**Proteome of the wild-type female mouse submandibular gland (rows 1–226 of 3854)**

Whole submandibular glands from six-month-old wild-type female mice were digested and profiled by TMT-based global proteomics, as controls in a study of the O-glycosylation enzyme GalNAc-T3 (Galnt3). The submandibular gland is a mixed serous salivary gland. Its granular ducts are androgen-dependent, so they are less developed in females than in males.

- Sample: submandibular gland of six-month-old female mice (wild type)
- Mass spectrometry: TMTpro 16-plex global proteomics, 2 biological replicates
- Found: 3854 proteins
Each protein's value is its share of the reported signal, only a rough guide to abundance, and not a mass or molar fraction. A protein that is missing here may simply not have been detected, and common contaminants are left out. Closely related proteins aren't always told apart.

- Alb [P07724] [1.3%]
- P4hb [P09103] [0.97%]
- Klk1 [P15947] [0.92%]
- Atp1a1 [Q8VDN2] [0.86%]
- Fasn [P19096] [0.6%]
- Hbb-b1 [P02088] [0.59%]
- Hspa5 [P20029] [0.58%]
- Acta2 [P62737] [0.49%]
- Sptan1 [P16546] [0.48%]
- Eef2 [P58252] [0.48%]
- Rrbp1 [Q99PL5] [0.47%]
- Aco2 [Q99KI0] [0.46%]
- Krt8 [P11679] [0.42%]
- Eef1a1 [P10126] [0.41%]
- Eno1 [P17182] [0.4%]
- Hspa8 [P63017] [0.39%]
- Hba [P01942] [0.38%]
- Atp5f1a [Q03265] [0.37%]
- Tf [Q921I1] [0.37%]
- Pkm [P52480] [0.36%]
- Ca6 [P18761] [0.35%]
- Krt18 [P05784] [0.35%]
- Atp5f1b [P56480] [0.35%]
- Slc12a2 [P55012] [0.35%]
- Myh9 [Q8VDD5] [0.35%]
- Anxa6 [P14824] [0.35%]
- Tkt [P40142] [0.34%]
- Mdh1 [P14152] [0.33%]
- Acly [Q91V92] [0.33%]
- Hdlbp [Q8VDJ3] [0.33%]
- Actn4 [P57780] [0.33%]
- Plec [Q9QXS1] [0.32%]
- Hsp90ab1 [P11499] [0.31%]
- Mdh2 [P08249] [0.31%]
- Atp2a3 [Q64518] [0.31%]
- Vcp [Q01853] [0.31%]
- Iqgap2 [Q3UQ44] [0.31%]
- Dync1h1 [Q9JHU4] [0.31%]
- Snd1 [Q78PY7] [0.3%]
- Pgk1 [P09411] [0.3%]
- Myh11 [O08638] [0.3%]
- Cltc [Q68FD5] [0.29%]
- Gapdh [P16858] [0.29%]
- Pdia3 [P27773] [0.29%]
- Calr [P14211] [0.29%]
- Sptbn1 [Q62261] [0.28%]
- H1-2 [P15864] [0.27%]
- Dsp [E9Q557] [0.27%]
- Hsp90b1 [P08113] [0.27%]
- Flnb [Q80X90] [0.27%]
- Amy1 [P00687] [0.27%]
- Hadha [Q8BMS1] [0.27%]
- Taldo1 [Q93092] [0.26%]
- Tln1 [P26039] [0.26%]
- Lcp1 [Q61233] [0.26%]
- Slc25a5 [P51881] [0.25%]
- Rpl6 [P47911] [0.25%]
- Copa [Q8CIE6] [0.25%]
- Hspd1 [P63038] [0.24%]
- H2bc18 [Q64525] [0.24%]
- Gfpt1 [P47856] [0.24%]
- Ppia [P17742] [0.23%]
- Krt7 [Q9DCV7] [0.23%]
- Rack1 [P68040] [0.23%]
- Rps4x [P62702] [0.23%]
- Ncl [P09405] [0.22%]
- Hyou1 [Q9JKR6] [0.22%]
- Tuba1a [P68369] [0.22%]
- Tubb4b [P68372] [0.21%]
- Ywhaz [P63101] [0.21%]
- Mucl2 [P02815] [0.21%]
- Acaa2 [Q8BWT1] [0.21%]
- Rps3 [P62908] [0.21%]
- Rab1a [P62821] [0.2%]
- Nucb2 [P81117] [0.2%]
- Bpifa2 [P07743] [0.2%]
- Acat1 [Q8QZT1] [0.2%]
- Hspa9 [P38647] [0.2%]
- Lman1 [Q9D0F3] [0.2%]
- Actb [P60710] [0.2%]
- Atp1b1 [P14094] [0.2%]
- Rpl3 [P27659] [0.19%]
- Aldh6a1 [Q9EQ20] [0.19%]
- Pc [Q05920] [0.19%]
- Sec31a [Q3UPL0] [0.19%]
- Aldoa [P05064] [0.19%]
- Aldh2 [P47738] [0.19%]
- Fabp4 [P04117] [0.19%]
- Ppib [P24369] [0.19%]
- Vim [P20152] [0.18%]
- Hnrnpa2b1 [O88569] [0.18%]
- Nnt [Q61941] [0.18%]
- Got2 [P05202] [0.18%]
- Rplp0 [P14869] [0.18%]
- Eprs1 [Q8CGC7] [0.18%]
- H4c1 [P62806] [0.18%]
- Vdac1 [Q60932] [0.18%]
- Acadl [P51174] [0.18%]
- Idh2 [P54071] [0.17%]
- Rpl4 [Q9D8E6] [0.17%]
- Echs1 [Q8BH95] [0.17%]
- Hadhb [Q99JY0] [0.17%]
- Lama2 [Q60675] [0.17%]
- Anxa5 [P48036] [0.17%]
- Calm2 [P0DP27] [0.17%]
- Eef1g [Q9D8N0] [0.17%]
- Gpd1 [P13707] [0.17%]
- Rps9 [Q6ZWN5] [0.17%]
- Eif3a [P23116] [0.17%]
- Ywhae [P62259] [0.17%]
- Cat [P24270] [0.17%]
- Tpi1 [P17751] [0.16%]
- Pabpc1 [P29341] [0.16%]
- Eif4a2 [P10630] [0.16%]
- Hspg2 [Q05793] [0.16%]
- Etfb [Q9DCW4] [0.16%]
- Etfa [Q99LC5] [0.16%]
- Asns [Q61024] [0.16%]
- Lmna [P48678] [0.16%]
- Flna [Q8BTM8] [0.16%]
- Uba1 [Q02053] [0.16%]
- Ogdh [Q60597] [0.16%]
- Uso1 [Q9Z1Z0] [0.16%]
- Aldh1l2 [Q8K009] [0.16%]
- Msn [P26041] [0.16%]
- Pfn1 [P62962] [0.15%]
- Fbn1 [Q61554] [0.15%]
- H3c1 [P68433] [0.15%]
- C3 [P01027] [0.15%]
- Nme1 [P15532] [0.15%]
- Ndufs1 [Q91VD9] [0.15%]
- Copb2 [O55029] [0.15%]
- Oxct1 [Q9D0K2] [0.15%]
- Fh [P97807] [0.15%]
- Rps19 [Q9CZX8] [0.15%]
- Lamc1 [P02468] [0.15%]
- Prdx1 [P35700] [0.15%]
- Ckmt1 [P30275] [0.15%]
- Pdia4 [P08003] [0.15%]
- Atp5f1c [Q91VR2] [0.15%]
- Pmm2 [Q9Z2M7] [0.14%]
- Uqcrc2 [Q9DB77] [0.14%]
- Cfl1 [P18760] [0.14%]
- Immt [Q8CAQ8] [0.14%]
- Rpl7 [P14148] [0.14%]
- Sdha [Q8K2B3] [0.14%]
- Copb1 [Q9JIF7] [0.14%]
- Hnrnpu [Q8VEK3] [0.14%]
- Arcn1 [Q5XJY5] [0.14%]
- Hspa4 [Q61316] [0.14%]
- Uggt1 [Q6P5E4] [0.14%]
- Rps2 [P25444] [0.14%]
- Idh3a [Q9D6R2] [0.14%]
- Pzp [Q61838] [0.14%]
- Akr1b1 [P45376] [0.13%]
- Aldh3b2 [E9Q3E1] [0.13%]
- Vcl [Q64727] [0.13%]
- Prdx5 [P99029] [0.13%]
- Suclg2 [Q9Z2I8] [0.13%]
- Dlst [Q9D2G2] [0.13%]
- Gstm2 [P15626] [0.13%]
- Ldha [P06151] [0.13%]
- Hk1 [P17710] [0.13%]
- Dld [O08749] [0.13%]
- Vdac2 [Q60930] [0.13%]
- Pa2g4 [P50580] [0.13%]
- Rps10 [P63325] [0.13%]
- Rpl8 [P62918] [0.13%]
- Tpm1 [P58771] [0.13%]
- Dlat [Q8BMF4] [0.12%]
- Eppk1 [Q8R0W0] [0.12%]
- Nans [Q99J77] [0.12%]
- Rpl7a [P12970] [0.12%]
- Atp5po [Q9DB20] [0.12%]
- Rps6 [P62754] [0.12%]
- Cs [Q9CZU6] [0.12%]
- Tufm [Q8BFR5] [0.12%]
- Apoa1 [Q00623] [0.12%]
- Sucla2 [Q9Z2I9] [0.12%]
- Gcn1 [E9PVA8] [0.12%]
- Padi2 [Q08642] [0.12%]
- Gpi [P06745] [0.12%]
- Gne [Q91WG8] [0.12%]
- Rpl24 [Q8BP67] [0.12%]
- Eif4g1 [Q6NZJ6] [0.12%]
- Dstn [Q9R0P5] [0.12%]
- Serpina1a [P07758] [0.12%]
- Rpl13a [P19253] [0.12%]
- Gdi2 [Q61598] [0.12%]
- Wdr1 [O88342] [0.12%]
- Suclg1 [Q9WUM5] [0.12%]
- H1-4 [P43274] [0.12%]
- Cmas [Q99KK2] [0.12%]
- Rpl10a [P53026] [0.12%]
- Cycs [P62897] [0.11%]
- Pcca [Q91ZA3] [0.11%]
- Iqgap1 [Q9JKF1] [0.11%]
- Ces1d [Q8VCT4] [0.11%]
- Hadh [Q61425] [0.11%]
- Rps16 [P14131] [0.11%]
- Acsf2 [Q8VCW8] [0.11%]
- Ahcy [P50247] [0.11%]
- Rps13 [P62301] [0.11%]
- Atp2a2 [O55143] [0.11%]
- Atp5pd [Q9DCX2] [0.11%]
- Npm1 [Q61937] [0.11%]
- Pdha1 [P35486] [0.11%]
- Rps3a [P97351] [0.11%]
- Lamb2 [Q61292] [0.11%]
- Ddx5 [Q61656] [0.11%]
- Cpd [O89001] [0.11%]
- Aass [Q99K67] [0.11%]
- Sdhb [Q9CQA3] [0.1%]
- Sod2 [P09671] [0.1%]
- Ldhb [P16125] [0.1%]
- Uqcrc1 [Q9CZ13] [0.1%]
- Pdhb [Q9D051] [0.1%]
- Ganab [Q8BHN3] [0.1%]
- Ddx3x [Q62167] [0.1%]
- Chia [Q91XA9] [0.1%]
- Rpn1 [Q91YQ5] [0.1%]
- H1-0 [P10922] [0.1%]
- Rplp2 [P99027] [0.1%]
- Rars1 [Q9D0I9] [0.1%]
- Rpl12 [P35979] [0.1%]
- Tpt1 [P63028] [0.099%]

Alongside housekeeping and ER chaperone proteins, the list carries salivary secretory products and transporters: kallikrein-1, carbonic anhydrase 6, alpha-amylase, the Na-K-Cl cotransporter NKCC1 (Slc12a2) and Na/K-ATPase alpha-1. Albumin, transferrin and hemoglobin chains rank high and come from blood held in the tissue. Smooth-muscle actin and myosin-11 fit myoepithelial cells and vessel walls.